# Mus musculus Adenylosuccinate synthetase isozyme 2 (Adss)

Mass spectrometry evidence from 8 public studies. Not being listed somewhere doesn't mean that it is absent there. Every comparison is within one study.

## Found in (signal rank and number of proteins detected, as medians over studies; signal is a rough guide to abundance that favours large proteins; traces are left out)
  N9 microglia: no. 250 of 6300 (1 study)
  cortical astrocytes: no. 490 of 6500 (1 study)
  MH22a cells: no. 570 of 6300 (1 study)
  AML12 cells: no. 480 of 4100 (1 study)
  Hepa 1-6 cells: no. 510 of 4500 (1 study)
  ML-1 cells: no. 770 of 7000 (1 study)
  B cells: no. 1000 of 7500 (1 study)
  NSC-34 cells: no. 990 of 6300 (1 study)

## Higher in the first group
  liver of LAP-tTA/tetO-MYC mice; MYC-driven hepatocellular carcinoma (MYC on) vs normal liver (MYC off): 2.5× (n=9)

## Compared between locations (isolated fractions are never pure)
  Mus musculus; liver vs brain: 1.4× lower (n=2)